# Serum proteins in dogs with stage C myxomatous mitral valve disease compared with healthy dogs

Stage C myxomatous mitral valve disease is the stage in which degeneration of the mitral valve has led to heart enlargement and clinical heart failure, often with pulmonary edema. Serum from client-owned dogs in this stage was compared with serum from healthy dogs using isobaric-tag proteomics against a pooled reference. The affected dogs were taking pimobendan, an inodilator, together with a loop diuretic (furosemide or torasemide). The healthy dogs received no treatment.

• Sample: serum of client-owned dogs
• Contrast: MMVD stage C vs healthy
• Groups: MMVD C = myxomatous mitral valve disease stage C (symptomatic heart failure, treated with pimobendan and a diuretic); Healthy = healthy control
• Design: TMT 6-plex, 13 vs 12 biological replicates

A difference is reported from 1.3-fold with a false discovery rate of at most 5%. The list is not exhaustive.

Of 106 proteins compared, 2 were higher and 1 lower in “MMVD C” than in “Healthy”.

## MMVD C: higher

| gene | name | fold | replicates agreeing | q |
| --- | --- | --- | --- | --- |
| ITIH4 | Inter-alpha-trypsin inhibitor heavy chain 4 | 1.5-fold | 11/13 | 0.01 |
| LOC479668 | Peptidase S1 domain-containing protein | 1.4-fold | 12/13 | 0.03 |

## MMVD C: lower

| symbol | description | fold | replicates agreeing | q |
| --- | --- | --- | --- | --- |
| TFRC | Transferrin receptor protein 1 | 1.3-fold | 13/13 | 0.0004 |

Inter-alpha-trypsin inhibitor heavy chain 4 is an acute-phase protein, and its rise fits the inflammatory signature reported for this disease. Transferrin receptor 1 is lower, and in serum it is present in its soluble, shed form. Because every stage C dog was on pimobendan and a diuretic, effects of the drugs and of fluid shifts cannot be separated from effects of the disease.